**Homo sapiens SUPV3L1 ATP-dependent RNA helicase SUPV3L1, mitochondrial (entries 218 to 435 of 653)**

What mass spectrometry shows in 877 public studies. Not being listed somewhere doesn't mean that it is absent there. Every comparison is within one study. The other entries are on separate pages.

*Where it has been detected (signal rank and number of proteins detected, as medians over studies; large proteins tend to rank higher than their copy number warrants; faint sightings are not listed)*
- HFFF2 cells; no. 2300 of 6700 (1 study)
- liver spheroids; no. 2200 of 5900 (1 study)
- glioma stem cells; no. 2400 of 7000 (3 studies, 2300 to 4200)
- THP-1 macrophages; no. 2100 of 5500 (6 studies, 1900 to 3300)
- HPAC cells; no. 2200 of 6100 (1 study)
- gastric cancer cell lines; no. 2500 of 7500 (1 study)
- LPS141 cells; no. 2400 of 6600 (1 study)
- U1 cells (Homo sapiens with Human immunodeficiency virus 1); no. 2300 of 6400 (1 study)
- A549 cells; no. 2300 of 6500 (24 studies, middle half 2100 to 2900)
- liver metastasis; no. 2400 of 7000 (1 study)
- induced neurons; no. 2500 of 7600 (3 studies, 2200 to 3100)
- H1299 cells; no. 2500 of 7300 (3 studies, 1100 to 2800)
- THP-1 cells; no. 2200 of 5500 (14 studies, middle half 1800 to 2800)
- DKFZ-BT66 cells; no. 2200 of 5700 (1 study)
- Flp-In 293 cells; no. 2600 of 7700 (1 study)
- prefrontal cortex; no. 2700 of 8500 (1 study)
- DKFZ-BT40 cells; no. 2200 of 5600 (1 study)
- NB4 cells; no. 2100 of 4900 (2 studies, 1900 to 2300)
- ovarian tumor; no. 2500 of 7300 (3 studies, 2300 to 3000)
- DU145 cells; no. 2300 of 6200 (2 studies, 1900 to 2700)
- UM-UC-3 cells; no. 1900 of 4100 (2 studies, 1400 to 2400)
- skeletal muscle; no. 1900 of 4200 (5 studies, 600 to 2800)
- fibroblasts (Homo sapiens with human cytomegalovirus); no. 2400 of 6600 (1 study)
- adrenal gland; no. 2500 of 6900 (2 studies, 1700 to 3200)
- HBLAK cells; no. 1500 of 2400 (1 study)
- peripheral blood leukemia cells; no. 2200 of 5600 (3 studies, 2200 to 2400)
- LGG275 astrocytoma cells; no. 2200 of 5300 (1 study)
- U251 cells; no. 2400 of 6600 (2 studies, 1900 to 2900)
- myocardium; no. 1600 of 2800 (1 study)
- T47D cells; no. 2200 of 5600 (5 studies, 1700 to 3500)
- RT-112 cells; no. 1500 of 2600 (1 study)
- LP-1 cells; no. 2700 of 8100 (1 study)
- iPSC-derived retinal pigment epithelium; no. 2600 of 7600 (1 study)
- medulloblastoma; no. 2700 of 7700 (2 studies, 2200 to 3100)
- T24 cells; no. 2700 of 7700 (2 studies, 1500 to 3900)
- CD34+ hematopoietic stem/progenitor cells; no. 2500 of 7000 (1 study)
- iPSC-derived endothelial cells; no. 2500 of 6700 (1 study)
- CaOV3 cells; no. 2200 of 5000 (1 study)
- Mono-Mac-6 cells; no. 2400 of 6000 (1 study)
- left atrium; no. 2200 of 5300 (1 study)
- Capan-2 cells; no. 2100 of 4900 (1 study)
- lung adenocarcinoma cells; no. 2600 of 7100 (2 studies, 2000 to 3200)
- HT-29 cells; no. 2700 of 7500 (5 studies, 2000 to 3000)
- SIG-M5 cells; no. 2400 of 5800 (1 study)
- iPSC-derived cardiomyocytes; no. 2500 of 6400 (4 studies, 1700 to 3600)
- HEK293A cells; no. 2000 of 4400 (1 study)
- hTERT RPE-1 cells; no. 2600 of 7100 (3 studies, 2300 to 4000)
- Panc-1 cells; no. 2500 of 6600 (5 studies, 1400 to 3400)
- ML-2 cells; no. 2400 of 5800 (1 study)
- chronic lymphocytic leukemia cells; no. 1900 of 3800 (3 studies, 1500 to 2400)
- IGROV1 cells; no. 2200 of 5200 (1 study)
- BT12 cells; no. 1500 of 2400 (1 study)
- left atrial appendage; no. 1400 of 2200 (1 study)
- NCI-H292 cells; no. 2400 of 6000 (1 study)
- MNT-1 cells; no. 2400 of 5800 (2 studies, 2000 to 2700)
- induced pluripotent stem cells; no. 2700 of 7700 (14 studies, middle half 2200 to 3200)
- CHLA-266 cells; no. 1600 of 2700 (1 study)
- SD-1 cells; no. 2400 of 5700 (1 study)
- cultured adipocytes; no. 2400 of 6000 (1 study)
- AC16 cells; no. 2500 of 6500 (2 studies, 2300 to 2800)
- pancreas; no. 2500 of 6300 (2 studies, 1800 to 3100)
- iPSC-derived neurons; no. 2600 of 6800 (6 studies, 1500 to 3000)
- organotypic epidermis; no. 2600 of 6700 (1 study)
- KG-1a cells; no. 2400 of 6000 (1 study)
- kidney; no. 2100 of 4500 (3 studies, 1800 to 2600)
- colon goblet cells; no. 2600 of 6800 (1 study)
- AML blasts; no. 2400 of 5800 (2 studies, 2000 to 2800)
- SCC13 cells; no. 2100 of 4400 (1 study)
- MOLT-4 cells; no. 2400 of 5600 (2 studies, 1700 to 3000)
- low-grade serous ovarian cancer cells; no. 1800 of 3400 (1 study)
- iPS cells; no. 2700 of 7100 (2 studies, 2100 to 3200)
- NCI-H1975 cells; no. 2400 of 5500 (2 studies, 1900 to 2800)
- RPE1 cells; no. 2300 of 5100 (2 studies, 2000 to 2600)
- colon cancer cells; no. 2500 of 6100 (1 study)
- LS174T cells; no. 2200 of 4700 (2 studies, 2000 to 2400)
- myospheres; no. 1600 of 2500 (1 study)
- low-grade serous ovarian carcinoma cell lines; no. 2400 of 5500 (1 study)
- pericytes; no. 2600 of 6500 (1 study)
- SKOV3-IP1 cells; no. 2600 of 6300 (1 study)
- colon organoids; no. 2400 of 5400 (2 studies, 1900 to 2800)
- astrocytes (Homo sapiens with Human immunodeficiency virus 1 with Severe acute respiratory syndrome coronavirus 2); no. 2400 of 5600 (1 study)
- prostate cancer organoids; no. 2700 of 7100 (1 study)
- A431 cells; no. 2900 of 7900 (3 studies, 2200 to 3400)
- granulosa cells; no. 2200 of 4600 (3 studies, 2000 to 3100)
- intrahepatic cholangiocarcinoma cell lines; no. 1700 of 2700 (1 study)
- MV4-11 cells; no. 2600 of 6300 (6 studies, 2200 to 2800)
- EA.hy926 cells; no. 2900 of 7900 (2 studies, 2500 to 3300)
- EOL-1 cells; no. 2500 of 5900 (1 study)
- monocyte-derived macrophages; no. 2500 of 5900 (3 studies, 1300 to 3200)
- SET-2 cells; no. 2500 of 5900 (1 study)
- cerebral cortex; no. 2200 of 4700 (2 studies, 1800 to 2700)
- skeletal muscle myotubes; no. 1900 of 3600 (1 study)
- LNCaP AI cells; no. 2700 of 6700 (1 study)
- neurons; no. 2500 of 5800 (1 study)
- lung; no. 3100 of 8800 (3 studies, 2200 to 5200)
- C3A cells; no. 1900 of 3400 (1 study)
- CD8+ CAR-T cells; no. 2600 of 6400 (1 study)
- MDA-MB-231 cells; no. 2500 of 5700 (23 studies, middle half 2000 to 2900)
- lymphoma cell lines; no. 3100 of 9100 (1 study)
- OCI-AML2 cells; no. 2400 of 5200 (2 studies, 2100 to 2700)
- SKM-1 cells; no. 2600 of 6000 (1 study)
- SEM cells; no. 3000 of 8100 (1 study)
- iPSC-derived myoblasts; no. 2500 of 5700 (1 study)
- HCT-15 cells; no. 2400 of 5400 (1 study)
- NCI-H1568 cells; no. 2800 of 7200 (1 study)
- OCI-AML5 cells; no. 2600 of 5900 (1 study)
- colorectal adenoma; no. 2400 of 5200 (2 studies, 1500 to 3300)
- astrocytes; no. 2500 of 5600 (1 study)
- endothelial colony forming cells; no. 3000 of 8300 (1 study)
- MOLM-13 cells; no. 2500 of 5800 (3 studies, 2400 to 3100)
- U937 cells; no. 2500 of 5800 (5 studies, 1900 to 2900)
- glioblastoma cells; no. 2800 of 7200 (3 studies, 2700 to 3600)
- neural progenitor cells; no. 2900 of 7300 (3 studies, 2800 to 4700)
- cancer-associated fibroblasts; no. 2700 of 6700 (2 studies, 2700 to 2800)
- dermal microvascular endothelial cells; no. 2700 of 6700 (2 studies, 2500 to 2900)
- DLD-1 cells; no. 2700 of 6600 (5 studies, 1600 to 3600)
- SW48 cells; no. 2000 of 3400 (1 study)
- UT-7 cells; no. 2600 of 5900 (1 study)
- BT40 cells; no. 2300 of 4600 (1 study)
- double-positive cells; no. 2600 of 5800 (1 study)
- OPM-2 cells; no. 3000 of 8100 (1 study)
- craniopharyngioma; no. 2000 of 3600 (1 study)
- astrocytes (Homo sapiens with Severe acute respiratory syndrome coronavirus 2); no. 2500 of 5600 (1 study)
- WaGa cells (Homo sapiens with Merkel cell polyomavirus); no. 2200 of 4200 (1 study)
- urothelial tumoroids; no. 2100 of 3800 (1 study)
- A549 cells (Homo sapiens with Influenza A virus); no. 2800 of 7100 (4 studies, 1200 to 3500)
- HFF-1 cells (Homo sapiens with Human betaherpesvirus 5); no. 2400 of 5100 (1 study)
- brain organoids (Homo sapiens with Oropouche virus); no. 2500 of 5200 (1 study)
- HUVEC; no. 3000 of 7500 (4 studies, 2400 to 3700)
- H4 cells; no. 2400 of 5100 (1 study)
- osteosarcoma cells; no. 2900 of 7100 (1 study)
- iPSC-derived astrocytes; no. 2800 of 6800 (4 studies, 1300 to 3700)
- neural stem cells; no. 3100 of 8400 (2 studies, 2800 to 3500)
- HLE-B3 cells; no. 2300 of 4600 (1 study)
- HFFF-TERT fibroblasts (Homo sapiens with human cytomegalovirus); no. 2600 of 5800 (1 study)
- MDA-MB-415 cells; no. 2200 of 4000 (1 study)
- Huh7 xenograft tumor (Homo sapiens with Mus musculus); no. 2300 of 4400 (1 study)
- iPSC-derived dopaminergic neurons; no. 3200 of 8800 (1 study)
- HEL92.1.7 cells; no. 2600 of 5800 (1 study)
- SH-SY5Y cells; no. 3000 of 7500 (11 studies, middle half 2600 to 3700)
- bone marrow mesenchymal stromal cells; no. 2400 of 4800 (2 studies, 2300 to 2500)
- NIH:OVCAR-3 cells; no. 2400 of 4900 (1 study)
- pleura; no. 2600 of 5500 (1 study)
- medulloblastoma tumor; no. 3200 of 8300 (1 study)
- QBI-293 cells; no. 2900 of 7000 (1 study)
- A549 cells (Homo sapiens with Severe acute respiratory syndrome coronavirus 2); no. 2700 of 6000 (2 studies, 2500 to 2900)
- LM2 cells; no. 3000 of 7400 (1 study)
- liver; no. 2500 of 5000 (12 studies, middle half 2100 to 3100)
- right atrial appendage; no. 2200 of 3900 (1 study)
- hepatocyte spheroids; no. 2000 of 3200 (1 study)
- breast tumor; no. 2400 of 4700 (4 studies, 1700 to 3300)
- T cells; no. 2400 of 4800 (4 studies, 2100 to 2700)
- pericytes (Homo sapiens with Severe acute respiratory syndrome coronavirus 2); no. 2800 of 6500 (1 study)
- pericytes (Homo sapiens with Human immunodeficiency virus 1 with Severe acute respiratory syndrome coronavirus 2); no. 2800 of 6500 (1 study)
- DAOY cells; no. 3000 of 7000 (1 study)
- blood outgrowth endothelial cells; no. 3200 of 8300 (1 study)
- limbal epithelial stem cells; no. 2300 of 4100 (1 study)
- intestinal organoid monolayers (Homo sapiens with microbial community); no. 2800 of 6300 (1 study)
- CD4+ CAR-T cells; no. 2500 of 5100 (1 study)
- tumor; no. 2800 of 6200 (1 study)
- aortic endothelial cells; no. 3300 of 8600 (1 study)
- RCC4 cells; no. 2800 of 6300 (1 study)
- trophectoderm-like cells; no. 3300 of 8600 (1 study)
- MFM223 and MDA-MB-231 cells; no. 3000 of 6900 (1 study)
- midbrain organoids; no. 2800 of 6300 (1 study)
- iPSC-derived cardioids; no. 2400 of 4600 (1 study)
- SaOS-2 cells; no. 2600 of 5400 (2 studies, 2000 to 3300)
- synovial fibroblasts; no. 2800 of 6000 (1 study)
- cultured breast cell line; no. 3000 of 6900 (1 study)
- brain endothelial cells; no. 3300 of 8500 (1 study)
- entorhinal cortex; no. 2500 of 4800 (1 study)
- THP-1 macrophages (Homo sapiens with Vaccinia virus); no. 3100 of 7200 (1 study)
- HPAF-II cells; no. 2500 of 4900 (1 study)
- hepatic stellate cells; no. 2900 of 6400 (1 study)
- kidney tubules; no. 2600 of 5000 (1 study)
- PeTa cells; no. 2200 of 3700 (1 study)
- cardiac endothelial cells; no. 3400 of 8400 (1 study)
- cortical organoids; no. 2700 of 5400 (2 studies, 2500 to 2900)
- MRC-5 cells (Homo sapiens with Simian adenovirus Y25 with Severe acute respiratory syndrome coronavirus 2); no. 2800 of 5900 (1 study)
- MCF7 and T47D cells; no. 3200 of 7400 (1 study)
- skin fibroblasts; no. 2600 of 5000 (4 studies, 2100 to 5900)
- pancreatic islets; no. 2800 of 5800 (2 studies, 2100 to 3500)
- SK-MEL-2 cells; no. 3000 of 6600 (1 study)
- metastatic pancreatic ductal adenocarcinoma tumor; no. 3100 of 7000 (1 study)
- H1975 cells; no. 2000 of 3000 (1 study)
- liver endothelial cells; no. 3400 of 8400 (1 study)
- A375 cells; no. 2900 of 6200 (10 studies, middle half 2300 to 3400)
- peripheral blood leukocytes; no. 2400 of 4100 (1 study)
- liver sinusoidal endothelial cells; no. 3100 of 6800 (1 study)
- THP-1 cells (Homo sapiens with Semliki Forest virus); no. 2600 of 4900 (1 study)
- CD3+ T cells; no. 2100 of 3100 (1 study)
- GAMG cells; no. 3100 of 7000 (2 studies)
- tumor pericytes; no. 2800 of 5600 (1 study)
- MRC-5 cells; no. 2900 of 5900 (1 study)
- iPSC-derived macrophages; no. 3000 of 6400 (2 studies, 1500 to 4500)
- brain microvascular endothelial cells; no. 2700 of 5100 (4 studies, 2400 to 3100)
- BT-474 cells; no. 2900 of 6100 (3 studies, 1200 to 3000)
- Purkinje cells; no. 2200 of 3400 (1 study)
- PNT1A cells; no. 2700 of 5300 (1 study)
- SK-N-BE(2)-C cells; no. 2600 of 4700 (1 study)
- AGS cells; no. 3000 of 6500 (2 studies, 2600 to 3500)
- NCI-H2030 cells; no. 2800 of 5600 (2 studies, 2500 to 3200)
- ARPE-19 cells; no. 3500 of 8300 (1 study)
- keratinocytes; no. 2500 of 4300 (3 studies, 2000 to 2900)
- primary hepatocytes; no. 2800 of 5400 (2 studies, 2200 to 3400)
- lung endothelial cells; no. 3500 of 8500 (1 study)
- HEL cells; no. 2800 of 5500 (1 study)
- A431/CCKBR cells; no. 2300 of 3500 (1 study)
- kidney endothelial cells; no. 3500 of 8500 (1 study)
- ES-2 cells; no. 2700 of 4800 (1 study)
- fibroblasts; no. 3200 of 6800 (5 studies, 2100 to 4600)
- Burkitt lymphoma tumor; no. 2700 of 4900 (1 study)
- iPSC-derived midbrain progenitor cells; no. 3200 of 6700 (1 study)
- SK-HEP-1 cells; no. 2400 of 3600 (1 study)
- C-28/I2 cells; no. 2400 of 3800 (1 study)
- exocrine pancreas parenchyma; no. 3100 of 5900 (1 study)
- dermal fibroblasts; no. 3100 of 6100 (4 studies, 2100 to 3300)
- ERα-CALUX cells; no. 2800 of 4700 (1 study)